Title: HAS1, Hyaluronan synthase 1 in Homo sapiens

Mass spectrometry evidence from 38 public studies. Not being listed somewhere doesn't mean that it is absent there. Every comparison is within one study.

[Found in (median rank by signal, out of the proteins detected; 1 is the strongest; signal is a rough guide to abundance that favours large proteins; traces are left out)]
• A2780 cells	#100 of 7600 (2 studies, 85 to 120)
• T-ALL cells	#200 of 2100 (1 study)
• epidermal keratinocytes	#870 of 3400 (2 studies, 290 to 1500)
• kidney endothelial cells	#1500 of 8500 (1 study)
• lung endothelial cells	#1500 of 8500 (1 study)
• blood outgrowth endothelial cells	#1500 of 8300 (1 study)
• tear fluid	#830 of 2400 (2 studies, 630 to 1000)
• liver endothelial cells	#1600 of 8400 (1 study)
• interventricular septum	#1300 of 5400 (1 study)
• brain endothelial cells	#1600 of 8500 (1 study)
• bone marrow mesenchymal stem cells	#1200 of 4000 (1 study)
• aortic endothelial cells	#1800 of 8600 (1 study)
• cardiac endothelial cells	#1800 of 8400 (1 study)
• Merkel cell carcinoma xenograft tumor (Homo sapiens with Mus musculus)	#2100 of 11000 (1 study)
• iPSC-derived endothelial cells	#1800 of 6700 (1 study)
• occipital cortex	#1500 of 3800 (1 study)
• AsPC-1 cells	#1500 of 4000 (1 study)
• prostate cancer cells	#2200 of 8400 (2 studies, 580 to 3900)
• mesenchymal stem cells	#1900 of 4800 (2 studies, 1800 to 2100)
• NCI-H292 cells	#2500 of 6000 (1 study)
• head and neck squamous cell carcinoma tumor	#3100 of 9200 (1 study)
• iPSC-derived dopaminergic neurons	#3900 of 8800 (1 study)
• synovial membrane	#4100 of 7000 (1 study)

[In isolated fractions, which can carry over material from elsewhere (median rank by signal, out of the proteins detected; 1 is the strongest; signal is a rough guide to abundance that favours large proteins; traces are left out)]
• vascular smooth muscle cells, extracellular vesicles	#880 of 3900 (1 study)
• ASC52telo cells, extracellular vesicles	#890 of 3700 (1 study)
• glioblastoma cells, mitochondria-associated membranes	#1400 of 7500 (1 study)

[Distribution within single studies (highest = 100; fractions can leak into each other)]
• HuH-1 cells 100, Huh7 cells 93, HuH-6 cells 89, HLE cells 88, down to SNU-387 cells 28
• HuH-1 cells 100, Huh7 cells 93, Huh-6 cells 89, HLE cells 87, down to SNU-387 cells 28

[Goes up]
• cysteine-free medium vs complete medium (24 h) [human HEK293T cells]: 1.7x (n=4)
• 10-fold excess cysteine vs complete medium (24 h) [human HEK293T cells]: 1.6x (n=4)
• MG132 vs DMSO in complete medium [human HEK293T cells]: 1.8x (n=4)
• MG132 vs DMSO in cysteine-free medium [human HEK293T cells]: 3.2x (n=4)
• day 60 vs day 5 of maturation, cTnC D65A mutant [human iPSC-derived cardiomyocytes]: 3.2x (n=3)
• signet ring carcinoma cells vs non-cancerous epithelial cells [laser-microdissected cells from formalin-fixed prostate tissue of a patient with signet ring cell carcinoma]: 1.8x (n=3)
• H2O2 (60 min) vs untreated [chromatin fraction of human U2OS cells]: 3.3x (n=4)

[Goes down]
• CB039 (24 h) vs DMSO [human HCT-116 colon cancer cells]: 1.7x (n=4)
• Torin2 (24 h) vs DMSO [human HMC3 microglial cells]: 4x (n=3)
• iPSC 201B7 vs parental dermal fibroblasts [human induced pluripotent stem cells 201B7 vs human dermal fibroblasts HDF1388 in culture]: quantified only in Fibroblasts (n=3)
• cisplatin-resistant vs cisplatin-sensitive [human MDA-MB-231 triple-negative breast cancer cells]: 1.6x (n=3)
• PC3 prostate cancer cells vs benign RWPE-1 cells, both in MEM [human PC3 prostate cancer cells vs human RWPE-1 benign prostate epithelial cells]: 1.5x (n=3)

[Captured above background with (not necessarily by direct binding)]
• Env BioID vs negative control [BioID proximity-labelled proteins from human T-REx HEK293 cells]: 6.5x (n=4)
• NS2A BioID vs negative control [BioID proximity-labelled proteins from human T-REx HEK293 cells]: 6.2x (n=3)
• NS2B BioID vs negative control [BioID proximity-labelled proteins from human T-REx HEK293 cells]: 6x (n=4)
• NS4A BioID vs negative control [BioID proximity-labelled proteins from human T-REx HEK293 cells]: 6.9x (n=4)
• NS4B BioID vs negative control [BioID proximity-labelled proteins from human T-REx HEK293 cells]: 6.1x (n=4)

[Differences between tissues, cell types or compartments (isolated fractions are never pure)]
• isolated cerebral vessels vs bulk cortical tissue [cortical brain tissue of healthy adult humans]: 3.2x higher (n=4)